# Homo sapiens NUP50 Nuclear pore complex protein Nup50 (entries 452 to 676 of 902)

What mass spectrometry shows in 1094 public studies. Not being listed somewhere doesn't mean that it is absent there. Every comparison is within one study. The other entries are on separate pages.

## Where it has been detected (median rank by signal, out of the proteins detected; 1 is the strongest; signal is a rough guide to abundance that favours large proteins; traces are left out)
- lung adenocarcinoma cells	no. 2300 of 7100 (2 studies, 570 to 4000)
- LNCaP cells	no. 1900 of 5000 (8 studies, middle half 1700 to 2200)
- MEG-01 cells	no. 2300 of 7300 (2 studies, 1500 to 3100)
- HMy2.C1R cells	no. 2400 of 7700 (1 study)
- pericytes	no. 2200 of 6500 (1 study)
- bone marrow mesenchymal stromal cells	no. 2100 of 5800 (1 study)
- HFF-1 cells (Homo sapiens with Monkeypox virus)	no. 1500 of 3000 (1 study)
- aortic smooth muscle cells	no. 2000 of 5300 (1 study)
- NCI-H2030 cells	no. 2100 of 5600 (2 studies, 1800 to 2300)
- skin	no. 2000 of 5000 (2 studies, 770 to 3100)
- SK-MEL-2 cells	no. 2200 of 6600 (1 study)
- monocyte-derived mature dendritic cells (Homo sapiens with Human alphaherpesvirus 2)	no. 1700 of 3900 (1 study)
- NB1 cells	no. 2500 of 8300 (2 studies, 2300 to 2700)
- Capan-2 cells	no. 1700 of 3700 (2 studies, 1600 to 1800)
- ARPE-19 cells	no. 2300 of 6600 (2 studies, 2000 to 2500)
- kidney organoids	no. 1700 of 3800 (2 studies, 1100 to 2300)
- TT cells	no. 2500 of 8100 (1 study)
- MUTZ-3 cells	no. 1800 of 4200 (1 study)
- SNU-387 cells	no. 2200 of 6300 (2 studies, 1500 to 3000)
- brain microvascular endothelial cells	no. 2000 of 4900 (5 studies, 1900 to 2100)
- skeletal muscle fibers	no. 1600 of 3200 (1 study)
- Huh1 cells	no. 2200 of 5900 (2 studies, 2100 to 2200)
- T47D cells	no. 2000 of 5200 (6 studies, 1500 to 2700)
- MRC-5 cells (Homo sapiens with Simian adenovirus Y25 with Severe acute respiratory syndrome coronavirus 2)	no. 2200 of 5900 (1 study)
- pancreatic duct-like organoids	no. 2000 of 5200 (2 studies, 1500 to 2600)
- pancreatic cancer cells	no. 2300 of 6300 (3 studies, 710 to 2900)
- LGG275 astrocytoma cells	no. 2100 of 5300 (1 study)
- MFM223 and MDA-MB-231 cells	no. 2400 of 6900 (1 study)
- SW480 and SW620 cells	no. 1700 of 3700 (1 study)
- ABC-1 cells	no. 1700 of 3300 (1 study)
- OE33 cells	no. 1900 of 4600 (2 studies, 1600 to 2300)
- organotypic epidermis	no. 2400 of 6700 (1 study)
- IGROV1 cells	no. 2100 of 5200 (1 study)
- LX-2 cells	no. 2500 of 7300 (2 studies, 2400 to 2600)
- HFF-1 cells	no. 2100 of 5400 (3 studies, 1700 to 3600)
- cortical plate	no. 1500 of 2600 (1 study)
- retinal pigment epithelium	no. 2500 of 7100 (1 study)
- coronary artery endothelial cells	no. 2000 of 4700 (3 studies, 1600 to 2200)
- H1688 cells	no. 1400 of 2200 (1 study)
- Hs 766T cells	no. 1500 of 2700 (1 study)
- skin-derived mast cells	no. 1900 of 4100 (1 study)
- 786-O cells	no. 1400 of 2200 (1 study)
- NCH82 cells	no. 1500 of 2600 (1 study)
- enteroids	no. 2400 of 6300 (1 study)
- WPMY-1 cells	no. 1700 of 3100 (1 study)
- A549 cells (Homo sapiens with Influenza A virus)	no. 2500 of 7100 (4 studies, 760 to 4000)
- SK-N-SH cells (Homo sapiens with Severe acute respiratory syndrome coronavirus 2)	no. 2000 of 4600 (1 study)
- HFF-1 cells (Homo sapiens with Human betaherpesvirus 5)	no. 2100 of 5100 (1 study)
- iPSC-derived astrocytes	no. 2500 of 6800 (4 studies, 1600 to 3200)
- dermal microvascular endothelial cells	no. 2500 of 6700 (2 studies, 1200 to 3800)
- astrocytes	no. 1900 of 4000 (2 studies, 1400 to 2500)
- UMRC-2 cells	no. 1500 of 2400 (1 study)
- endothelial colony forming cells	no. 2800 of 8300 (1 study)
- PC-3 and PC-3M cells	no. 1600 of 2600 (1 study)
- NCI-H292 cells	no. 2400 of 6000 (1 study)
- podocytes	no. 1700 of 2900 (1 study)
- astrocytes (Homo sapiens with Severe acute respiratory syndrome coronavirus 2)	no. 2300 of 5600 (1 study)
- anterior lens capsule	no. 2300 of 5500 (1 study)
- BJ fibroblasts	no. 1500 of 2500 (1 study)
- astrocytes (Homo sapiens with Human immunodeficiency virus 1 with Severe acute respiratory syndrome coronavirus 2)	no. 2300 of 5600 (1 study)
- pancreatic tumor	no. 2800 of 8200 (2 studies, 2200 to 3500)
- CD8+ T cell clones	no. 1700 of 2800 (1 study)
- IMR-90 cells	no. 2700 of 7500 (1 study)
- ES-2 cells	no. 2200 of 4800 (1 study)
- pancreatic neuroendocrine neoplasm	no. 2600 of 7000 (1 study)
- 3D bone model	no. 1800 of 3300 (1 study)
- esophagus	no. 2400 of 5800 (3 studies, 2300 to 2800)
- monocyte-derived mature dendritic cells	no. 2000 of 3900 (1 study)
- valve interstitial cells	no. 2800 of 7600 (1 study)
- colorectal tumor	no. 2500 of 6100 (3 studies, 2200 to 2900)
- IMR-32 cells	no. 1800 of 3200 (1 study)
- A673 cells	no. 2500 of 5900 (2 studies, 1400 to 3500)
- cholangiocytes	no. 2800 of 7500 (1 study)
- midbrain organoids	no. 2600 of 6300 (1 study)
- KM12 cells	no. 2400 of 5500 (2 studies, 2300 to 2500)
- C1R cells	no. 1500 of 2200 (1 study)
- ovarian tumor	no. 2800 of 7300 (3 studies, 2600 to 3000)
- UPMM3 cells	no. 1800 of 3200 (1 study)
- soleus muscle	no. 2500 of 5800 (1 study)
- HEK293A cells	no. 2100 of 4400 (1 study)
- GAMG cells	no. 2700 of 7000 (2 studies, 1500 to 3900)
- SU-DIPGXIII cells	no. 1700 of 2600 (1 study)
- MKN cells	no. 1500 of 2200 (1 study)
- U251 cells	no. 2400 of 5400 (3 studies, 1800 to 2700)
- glioblastoma primary cells	no. 1800 of 3200 (1 study)
- RT-112 cells	no. 1700 of 2600 (2 studies, 1600 to 1700)
- lung	no. 2800 of 7300 (4 studies, 1900 to 3200)
- nasal epithelium ALI culture	no. 2100 of 4300 (1 study)
- KCNR cells	no. 3100 of 8700 (1 study)
- monocyte-derived macrophages	no. 2500 of 5700 (6 studies, 1400 to 4000)
- endothelial cells	no. 2200 of 4300 (1 study)
- pancreatic stellate cells	no. 2100 of 4200 (1 study)
- olfactory neuroepithelial cells	no. 1800 of 2900 (1 study)
- dermal fibroblasts	no. 2500 of 5800 (7 studies, 1100 to 4000)
- CaOV3 cells	no. 2400 of 5000 (1 study)
- umbilical vein endothelial cells	no. 2500 of 5900 (3 studies, 2300 to 2800)
- sperm	no. 2300 of 5000 (3 studies, 2200 to 4400)
- C-28/I2 cells	no. 2100 of 3800 (1 study)
- SW1710 cells	no. 1700 of 2500 (1 study)
- epidermis	no. 1700 of 2600 (1 study)
- frontal lobe	no. 1800 of 3000 (1 study)
- H4 neuroglioma cells	no. 2000 of 3500 (1 study)
- brainstem organoids	no. 1900 of 3000 (1 study)
- KM12SM cells	no. 2800 of 6700 (1 study)
- nasal epithelium ALI culture (Homo sapiens with Severe acute respiratory syndrome coronavirus 2)	no. 2200 of 4300 (1 study)
- lung tumor	no. 2600 of 5700 (4 studies, 1900 to 3900)
- dentate gyrus	no. 2400 of 4900 (1 study)
- iPSC-derived dopaminergic neurons	no. 3300 of 8800 (1 study)
- nasal mucosa	no. 2200 of 4000 (1 study)
- kidney	no. 1900 of 3000 (1 study)
- hepatocyte-like cells	no. 2000 of 3300 (1 study)
- pancreatic islets	no. 2400 of 4700 (3 studies, 1900 to 4800)
- OCI cells	no. 1900 of 2900 (1 study)
- intestinal organoid monolayers (Homo sapiens with microbial community)	no. 2800 of 6300 (1 study)
- KMS-34 cells	no. 2400 of 4700 (1 study)
- mature monocyte-derived dendritic cells	no. 2200 of 3800 (1 study)
- keratinocytes	no. 2300 of 4200 (5 studies, 1300 to 2600)
- cultured adipocytes	no. 2800 of 6000 (1 study)
- epidermal keratinocytes	no. 2100 of 3400 (2 studies, 1900 to 2300)
- hepatocytes	no. 2600 of 5200 (2 studies, 2500 to 2600)
- QH cells	no. 2100 of 3500 (1 study)
- amniotic fluid cells	no. 1900 of 2700 (1 study)
- intestinal epithelial cell monolayers	no. 2700 of 5500 (1 study)
- ovarian carcinoma	no. 2400 of 4400 (1 study)
- HGEK-16 gingival keratinocytes (Homo sapiens with Aggregatibacter aphrophilus with Aggregatibacter actinomycetemcomitans)	no. 2100 of 3300 (1 study)
- MDA-MB-415 cells	no. 2300 of 4000 (1 study)
- iPSC-derived midbrain dopaminergic neurons	no. 3000 of 6800 (2 studies, 2900 to 3100)
- skin fibroblasts	no. 2400 of 4400 (7 studies, 1100 to 3900)
- A549-ACE2 cells (Homo sapiens with Severe acute respiratory syndrome-related coronavirus)	no. 2800 of 5700 (1 study)
- THP-1 cells (Homo sapiens with Mycobacterium marinum)	no. 2000 of 3100 (1 study)
- iPSC-derived neurons	no. 3000 of 6800 (6 studies, 890 to 4200)
- metastatic pancreatic ductal adenocarcinoma tumor	no. 3100 of 7000 (1 study)
- HCC1937 cells	no. 2400 of 4100 (1 study)
- hepatic progenitor cells	no. 2200 of 3400 (1 study)
- HGEK-16 gingival keratinocytes	no. 2100 of 3100 (1 study)
- adipose-derived stem cells	no. 2100 of 3100 (1 study)
- ECRF24 cells	no. 2200 of 3300 (1 study)
- breast tumor	no. 2600 of 4700 (4 studies, 1400 to 4300)
- colon goblet cells	no. 3100 of 6800 (1 study)
- BxPC-3 cells	no. 2200 of 3300 (3 studies, 1500 to 2200)
- microglia	no. 3200 of 7200 (1 study)
- NIH:OVCAR-3 cells	no. 2700 of 4900 (1 study)
- trophectoderm stem cells	no. 2100 of 3000 (1 study)
- mesangial cells	no. 3200 of 6800 (1 study)
- choroid plexus organoids	no. 3100 of 6300 (1 study)
- cortical organoids	no. 2700 of 4900 (3 studies, 1600 to 3000)
- hepatic stellate cells	no. 3100 of 6400 (1 study)
- lung microvascular endothelial cells	no. 2600 of 4600 (1 study)
- HGEK-16 gingival keratinocytes (Homo sapiens with Aggregatibacter aphrophilus)	no. 2300 of 3300 (1 study)
- colorectal adenoma	no. 2900 of 5200 (2 studies, 2600 to 3100)
- BT40 cells	no. 2700 of 4600 (1 study)
- differentiated neural progenitor cells	no. 3100 of 5900 (1 study)
- SK-HEP-1 cells	no. 2400 of 3600 (1 study)
- cardiac organoids	no. 3300 of 6600 (1 study)
- granulosa cells	no. 2900 of 5200 (2 studies, 2100 to 3700)
- intracellular in epithelial cells (Pseudomonas aeruginosa with Homo sapiens)	no. 2700 of 4200 (1 study)
- limbal epithelial stem cells	no. 2600 of 4100 (1 study)
- dermal lymphatic endothelial cells	no. 2800 of 4600 (1 study)
- liver metastasis	no. 3400 of 7000 (1 study)
- patient-derived glioblastoma cells	no. 2600 of 4100 (1 study)
- dental pulp stem cells	no. 2700 of 4400 (1 study)
- liver	no. 3100 of 5400 (8 studies, middle half 2900 to 3600)
- meibomian gland carcinoma cells	no. 2600 of 3800 (1 study)
- gingival fibroblasts (Homo sapiens with Human alphaherpesvirus 1)	no. 3000 of 5200 (1 study)
- articular chondrocytes	no. 3600 of 7200 (1 study)
- KURAMOCHI cells	no. 3000 of 5100 (1 study)
- iPSC-derived microglia	no. 3500 of 6700 (2 studies, 2900 to 4100)
- synovial membrane	no. 3600 of 7000 (1 study)
- colon mucosa	no. 2900 of 4600 (2 studies, 2500 to 3300)
- urinary bladder	no. 2900 of 4600 (1 study)
- cerebral cortex	no. 3400 of 6200 (2 studies, 3000 to 3900)
- breast	no. 3500 of 6600 (2 studies, 3200 to 3900)
- OVSAHO cells	no. 3100 of 5000 (1 study)
- skin organoid epidermis	no. 3700 of 7100 (1 study)
- liver spheroids	no. 3500 of 5900 (1 study)
- jejunal enterocytes	no. 3600 of 6200 (1 study)
- transplanted colon organoids	no. 3200 of 4700 (1 study)
- kidney cortex	no. 3800 of 6200 (1 study)
- jejunal enteroids	no. 4000 of 6700 (1 study)
- patient-derived tumoroids	no. 4000 of 6600 (1 study)
- exocrine pancreas parenchyma	no. 3800 of 5900 (1 study)
- jejunal mucosa	no. 4000 of 6400 (1 study)
- pelvis	no. 3700 of 5400 (1 study)
- pelvis bone marrow	no. 3700 of 5500 (1 study)
- thoracic aorta	no. 4300 of 6800 (1 study)
- exocrine pancreas	no. 4000 of 5800 (2 studies, 3400 to 4600)
- kidney tubulointerstitium	no. 4500 of 6800 (1 study)
- white matter	no. 4700 of 6900 (1 study)
- prefrontal cortex	no. 5700 of 8500 (1 study)

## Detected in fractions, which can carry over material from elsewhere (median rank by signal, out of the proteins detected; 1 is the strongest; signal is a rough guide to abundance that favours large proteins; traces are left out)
- RPE1 cells, chromatin	no. 350 of 4600 (1 study)
- fibroblasts, nucleus	no. 460 of 6600 (1 study)
- fibroblasts, nucleus (Homo sapiens with Murine respirovirus)	no. 480 of 6600 (1 study)
- HEK293 cells, chromatin	no. 530 of 4500 (1 study)
- N/TERT keratinocytes, cell surface	no. 420 of 2800 (1 study)
- naive pluripotent stem cells, chromatin	no. 650 of 5600 (1 study)
- KBM-7 cells, chromatin	no. 520 of 3200 (1 study)
- foreskin fibroblasts, nucleus	no. 610 of 4500 (1 study)
- U2OS cells, nucleus	no. 540 of 3100 (1 study)
- HAP1 cells, nucleus	no. 490 of 2400 (1 study)
- pancreatic cancer cell lines, cell surface	no. 650 of 3600 (1 study)
- HEK293 cells, Sarkosyl-soluble fraction	no. 660 of 3300 (1 study)
- BLaER1 cells, chromatin	no. 790 of 4800 (1 study)
- HEK293F cells, nucleus	no. 820 of 5100 (1 study)
- HEK293 cells, nucleoplasm	no. 680 of 3400 (1 study)
- pancreatic cancer cell lines, nucleus	no. 640 of 2800 (1 study)
- BxPC-3 cells, culture medium	no. 640 of 2600 (1 study)
- Huh7 cells, cytoplasm	no. 1000 of 5700 (1 study)
- HCT116 cells, cytoplasm	no. 800 of 3200 (1 study)
- U2OS cells, chromatin	no. 860 of 3600 (2 studies, 640 to 1100)
- U2OS cells, microtubule-enriched residue	no. 770 of 2800 (1 study)
- HCT116 cells, nucleus	no. 900 of 3500 (1 study)
- SU-DHL-5 cells, chromatin	no. 900 of 3400 (1 study)
- Huh7 cells, nucleus	no. 1000 of 4200 (1 study)
- K562 cells, NP-40-soluble fraction	no. 1200 of 5400 (1 study)
- MDA-MB-231 cells, nucleus	no. 1200 of 4600 (1 study)
- LS1034 cells, culture medium	no. 1400 of 5700 (1 study)
- Jurkat cells, extracellular vesicles	no. 1300 of 4600 (1 study)
- fibroblasts, cytosol	no. 1600 of 6100 (1 study)
- HEK293T cells, microsomes	no. 1500 of 5600 (1 study)
- fibroblasts, cytosol (Homo sapiens with Murine respirovirus)	no. 1500 of 5900 (1 study)
- iPSC-derived cardiac fibroblast matrix, decellularized extracellular matrix	no. 1500 of 5700 (1 study)
- A549 cells, late endosomes (Homo sapiens with Influenza A virus)	no. 1800 of 7200 (1 study)
- engineered vascular tissue, ECM-enriched extract (guanidine)	no. 2300 of 7800 (1 study)

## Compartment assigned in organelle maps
- nucleus	NCI-H1568 cells, NCI-H1975 cells, NCI-H2009 cells, NCI-H727 cells, U2OS cells, liver, HEK293 cells, SGBS adipocytes
- nucleus, including speckles	HCC827 cells, NCI-H322 cells, U251 cells